Title: B2R5W6 cDNA, FLJ92661, highly similar to Homo sapiens microtubule-associated protein, RP/EB family, member 3 (MAPRE3), mRNA, Homo sapiens

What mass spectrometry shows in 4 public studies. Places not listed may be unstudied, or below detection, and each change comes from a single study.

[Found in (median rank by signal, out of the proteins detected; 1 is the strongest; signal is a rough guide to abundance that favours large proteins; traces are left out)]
* coronary artery smooth muscle cells — rank 1800 of 3700 (2 studies, 1700 to 1800)
* gingival fibroblasts (Homo sapiens with Human alphaherpesvirus 1) — rank 2400 of 5200 (1 study)
* craniopharyngioma — rank 2500 of 5300 (1 study)